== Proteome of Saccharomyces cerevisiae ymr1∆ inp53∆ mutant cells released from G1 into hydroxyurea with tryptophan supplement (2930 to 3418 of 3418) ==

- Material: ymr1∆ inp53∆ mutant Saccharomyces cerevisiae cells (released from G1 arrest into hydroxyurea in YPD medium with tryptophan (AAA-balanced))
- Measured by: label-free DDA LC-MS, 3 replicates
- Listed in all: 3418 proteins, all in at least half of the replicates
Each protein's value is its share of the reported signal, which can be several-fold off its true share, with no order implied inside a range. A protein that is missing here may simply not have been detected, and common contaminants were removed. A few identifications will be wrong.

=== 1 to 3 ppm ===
ABZ2 [Q03266]; ADH4 [P10127]; AFG1 [P32317]; AGP1 [P25376]; AIM10 [P39965]; AIM14 [P53109]; ALE1 [Q08548]; ALG14 [P38242]; ALG8 [P40351]; ALK2 [P32789]; ALY1 [P36117]; ARF3 [P40994]; ARK1 [P53974]; ARN2 [P38724]; ARP6 [Q12509]; ART5 [P53244]; ASG1 [P40467]; ASG7 [P46993]; ASI3 [P53983]; AST2 [P39945]; ATF2 [P53296]; ATG1 [P53104]; ATG8 [P38182]; ATP10 [P18496]; ATP25 [Q03153]; AVT3 [P36062].
BCH2 [P36122]; BIM1 [P40013]; BLI1 [P35727]; BRL1 [P38770]; BSC5 [P53755]; BUD16 [P39988]; BUD2 [P33314]; CAD1 [P24813]; CAF4 [P36130]; CBP2 [P03874]; CCL1 [P37366]; CDC16 [P09798]; CDC23 [P16522]; CDC7 [P06243]; CDD1 [Q06549]; CEF1 [Q03654]; CEM1 [P39525]; CFT2 [Q12102]; CHS6 [P40955]; CLB5 [P30283]; CLF1 [Q12309]; CMC1 [P36064]; CNM67 [P53865]; COA1 [P40452]; COQ10 [Q08058]; COQ11 [Q05892].
CPP1 [P38216]; CPR4 [P25334]; CPR8 [P53728]; CRZ1 [P53968]; CSM3 [Q04659]; CTF18 [P49956]; CTF8 [P38877]; CTI6 [Q08923]; CTK1 [Q03957]; CUS1 [Q02554]; CWC2 [Q12046]; CWC22 [P53333]; CWC27 [Q02770]; DCC1 [P25559]; DCN1 [Q12395]; DIB1 [Q06819]; DOA4 [P32571]; EAR1 [Q03212]; EBS1 [Q03466]; EDC1 [P53080]; EFM2 [P38347]; EGH1 [P40566]; EKI1 [Q03764]; EMC3 [P36039]; ERP6 [P53198]; ERV1 [P27882].
FAA3 [P39002]; FAP1 [P53971]; FAR11 [P53917]; FLC1 [Q08967]; FMC1 [P40491]; FMP25 [Q08023]; FPK1 [P53739]; FRE7 [Q12333]; FUB1 [P25659]; FYV10 [P40492]; FYV7 [Q12247]; FZF1 [P32805]; FZO1 [P38297]; GCR2 [Q01722]; GDB1 [Q06625]; GEA1 [P47102]; GEP7 [P53171]; GFD1 [Q04839]; GIS4 [Q04233]; GPC1 [P48236]; GRR1 [P24814]; GRS2 [Q06817]; GTT3 [P39996]; HDA2 [Q06629]; HEM4 [P06174]; HIP1 [P06775].
HIR2 [P32480]; HIT1 [P46973]; HMI1 [Q12039]; HNT2 [P49775]; HOT1 [Q03213]; HPA3 [P39979]; HPC2 [Q01448]; HRT1 [Q08273]; HSV2 [P50079]; HTL1 [Q9URQ5]; HUB1 [Q6Q546]; HYM1 [P32464]; IBA57 [P47158]; ICE2 [P40499]; IES4 [Q08561]; IFH1 [P39520]; INA22 [P40576]; INO1 [P11986]; INP54 [Q08227]; IRA1 [P18963]; IRC21 [Q04772]; IRC6 [P43615]; ISW2 [Q08773]; IWR1 [Q07532]; IXR1 [P33417]; JAC1 [P53193].
KIP3 [P53086]; KTR6 [P54070]; KTR7 [P40504]; LAA2 [P32788]; LAM6 [Q08001]; LMO1 [Q07799]; LSB6 [P42951]; LUC7 [Q07508]; MBP1 [P39678]; MCM1 [P11746]; MDL1 [P33310]; MDM10 [P18409]; MDV1 [P47025]; MEH1 [Q02205]; MET8 [P15807]; MHF1 [Q3E835]; MHF2 [Q3E829]; MHP1 [P43638]; MIG1 [P27705]; MIT1 [P40002]; MIX14 [Q04341]; MIX17 [Q03667]; MIX23 [P38162]; MKK2 [P32491]; MKS1 [P34072]; MNL2 [Q12205].
MNR2 [P35724]; MNT3 [P40549]; MRH4 [P53166]; MRPL16 [P38064]; MRS3 [P10566]; MRS4 [P23500]; MRX9 [Q07349]; MSB1 [P21339]; MSC2 [Q03455]; MSL5 [Q12186]; MSW1 [P04803]; NAM8 [Q00539]; NAR1 [P23503]; NAS2 [P40555]; NCE102 [Q12207]; NDC80 [P40460]; NGG1 [P32494]; NHA1 [Q99271]; NKP1 [Q12493]; NNF1 [P47149]; NPP1 [P25353]; NRM1 [P53718]; NTG1 [P31378]; NUR1 [Q12066]; OCA2 [P53949]; OCA6 [Q12454].
OCT1 [P35999]; OMA1 [P36163]; OMS1 [Q06668]; ORC1 [P54784]; ORC5 [P50874]; OSW7 [P43611]; OXR1 [Q08952]; PAD1 [P33751]; PCL6 [P40038]; PCL8 [Q08966]; PDE1 [P22434]; PDP3 [Q06188]; PEF1 [P53238]; PET127 [P32606]; PEX1 [P24004]; PEX13 [P80667]; PEX3 [P28795]; PEX4 [P29340]; PEX7 [P39108]; PFK26 [P40433]; PFS2 [P42841]; PGD1 [P40356]; PHM8 [P40025]; PHO23 [P50947]; PHO89 [P38361]; PKH3 [Q03306].
PMT7 [Q06644]; PNG1 [Q02890]; PNT1 [P38969]; POC4 [Q12245]; POL32 [P47110]; POP5 [P28005]; POP8 [P38208]; POR2 [P40478]; PPA2 [P28239]; PPN2 [P40152]; PRM3 [Q08931]; PRP11 [Q07350]; PRP45 [P28004]; PRP46 [Q12417]; PRR1 [P28708]; PSH1 [Q12161]; PSK1 [P31374]; PUF2 [Q12221]; PUT1 [P09368]; RAD2 [P07276]; RAD52 [P06778]; RAD54 [P32863]; RAD7 [P06779]; RAM1 [P22007]; RAX1 [Q08760]; RGA2 [Q06407].
RGC1 [Q06108]; RHO4 [Q00246]; RIM15 [P43565]; RKM2 [Q03942]; RMD1 [Q03441]; RMD8 [P43620]; RNH201 [P53942]; ROM2 [P51862]; RPH1 [P39956]; RPM2 [Q02773]; RPN14 [P53196]; RPS10B [P46784]; RRD1 [P40454]; RRT2 [P38332]; RSC30 [P38781]; RSM18 [P40033]; RSM22 [P36056]; RTN2 [Q12443]; RTP1 [Q12751]; SBE22 [P38814]; SCD5 [P34758]; SCO1 [P23833]; SDH4 [P37298]; SED1 [Q01589]; SEN15 [Q04675]; SIR2 [P06700].
SIR3 [P06701]; SIR4 [P11978]; SLD5 [Q03406]; SLN1 [P39928]; SLO1 [Q3E784]; SLY41 [P22215]; SNU71 [P53207]; SNX41 [Q04053]; SOG2 [Q08817]; SOK1 [P40317]; SPC25 [P40014]; SPC72 [P39723]; SPC97 [P38863]; SPC98 [P53540]; SPE4 [Q12455]; SPP1 [Q03012]; SPT4 [P32914]; SRB4 [P32569]; SRB6 [P32570]; SRO7 [Q12038]; SSA4 [P22202]; SSK1 [Q07084]; SSU72 [P53538]; SSY5 [P47002]; STB1 [P42845]; STE5 [P32917].
STE7 [P06784]; STU1 [P38198]; SWC4 [P53201]; SWI1 [P09547]; SWP82 [P43554]; TAF3 [Q12297]; TAT2 [P38967]; TAZ1 [Q06510]; TCO89 [Q08921]; TDP1 [P38319]; TES1 [P41903]; TEX1 [P53851]; TFB4 [Q12004]; TGL4 [P36165]; THP2 [O13539]; TIM18 [Q08749]; TIM22 [Q12328]; TMC1 [Q08422]; TNA1 [P53322]; TOD6 [P34219]; TOF1 [P53840]; TRE1 [Q08919]; TRI1 [Q05024]; TRS120 [Q04183]; TRS130 [Q03660]; TRS65 [P32893].
UMP1 [P38293]; VHC1 [P38329]; VHT1 [P53241]; VID22 [Q05934]; VMS1 [Q04311]; VPS15 [P22219]; VPS16 [Q03308]; VPS34 [P22543]; YAK1 [P14680]; YBL081W [P38180]; YBR197C [P38306]; YBR220C [P38318]; YBR225W [P38321]; YBR238C [P38330]; YCH1 [P42937]; YCL012C [Q8J0M4]; YDR109C [Q04585]; YDR131C [Q03899]; YDR239C [Q03780]; YDR415C [Q04033]; YDR514C [Q04408]; YGL140C [P53120]; YGL159W [P53110]; YGR126W [P53274]; YHR078W [P38799]; YHR122W [P38829].
YIL161W [P40449]; YJL070C [P40361]; YJL133C-A [Q3E7A3]; YKL063C [P35725]; YKL133C [P36066]; YKR078W [P36158]; YLL032C [Q07834]; YLR001C [Q07895]; YND1 [P40009]; YOR022C [Q12204]; YOR385W [Q08909]; YPK3 [P38070]; YPK9 [Q12697]; YPR147C [Q06522]; YPR170W-B [P0C5R9]; YSC83 [P32792]; YSC84 [P32793]; YTH1 [Q06102]; ZDS2 [P54786]; ZRT1 [P32804].

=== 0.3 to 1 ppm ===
AIM18 [P38884]; AIM23 [P47015]; AIM25 [P47140]; ALD3 [P54114]; ASI1 [P54074]; ATF1 [P40353]; ATG11 [Q12527]; ATG13 [Q06628]; ATG17 [Q06410]; AVT4 [P50944]; AXL2 [P38928]; BAS1 [P22035]; BDP1 [P46678]; BMT5 [P40493]; BOP2 [Q06150]; BUD13 [P46947]; BYE1 [P36106]; CAT5 [P41735]; CCM1 [P48237]; CFD1 [P40558]; CMC2 [Q3E7A4]; COX20 [Q04935]; CSN12 [P47130]; CTK2 [P46962]; CTK3 [P46963]; CUL3 [P53202]; DCG1 [P32460]; DGK1 [Q12382]; DML1 [Q03652]; ELG1 [Q12050].
ENV7 [Q12003]; ESL2 [P36168]; FMP30 [Q02883]; FMP42 [Q04991]; FMS1 [P50264]; FYV8 [P46949]; GEM1 [P39722]; GEP4 [P38812]; GIP4 [P39732]; GND2 [P53319]; GPI13 [Q07830]; GRC3 [Q07845]; GUP1 [P53154]; GWT1 [P47026]; HEM25 [Q07534]; IMA1 [P53051]; INN1 [P53901]; IOC4 [Q04213]; IRC20 [Q06554]; JIP4 [Q03361]; KIN4 [Q01919]; KTD1 [P39548]; LDB19 [Q12502]; LDO45 [P40218]; LRG1 [P35688]; MED6 [P38782]; MET4 [P32389]; MMP1 [Q12372]; MRE11 [P32829]; MSE1 [P48525].
MSH3 [P25336]; NDD1 [Q08887]; NIT2 [P47016]; NOP19 [P53317]; OYE3 [P41816]; PHO4 [P07270]; PIF1 [P07271]; PMT5 [P52867]; POP1 [P41812]; PRP2 [P20095]; PRP24 [P49960]; PRP31 [P49704]; PRP39 [P39682]; PRP42 [Q03776]; PRP6 [P19735]; PRP9 [P19736]; PSF3 [Q12146]; PTP1 [P25044]; RAD9 [P14737]; RIT1 [P23796]; ROX3 [P25046]; RSA1 [Q08932]; RSC1 [P53236]; RTS2 [P40962]; RTT107 [P38850]; SCC2 [Q04002]; SCC4 [P40090]; SHY1 [P53266]; SIP3 [P38717]; SIW14 [P53965].
SKN1 [P33336]; SLM2 [P53955]; SMF2 [P38778]; SNU56 [Q03782]; SPT2 [P06843]; SYF1 [Q04048]; SYF2 [P53277]; TDA2 [P40045]; TFC3 [P34111]; TMN3 [P40071]; TOR2 [P32600]; TPK1 [P06244]; TUB4 [P53378]; UBP8 [P50102]; UFE1 [P41834]; VPS28 [Q02767]; VPS62 [P53285]; VPS64 [Q03944]; VRG4 [P40107]; YBR241C [P38142]; YFR045W [P43617]; YGL108C [P53139]; YGL114W [P53134]; YGR021W [P53212]; YJU2 [P28320]; YKL075C [P36083]; YLR352W [Q06479]; YNL320W [P42840]; YNR040W [P53736]; YNR068C [P53754].
YPL108W [Q02872]; YPL229W [Q99395]; YPR084W [Q06821]; YTA6 [P40328]; ZIM17 [P42844].

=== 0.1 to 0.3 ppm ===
DBR1 [P24309]; DSS1 [P39112]; MLH1 [P38920]; MSS2 [P40990]; UME6 [P39001]; YKL071W [P36086].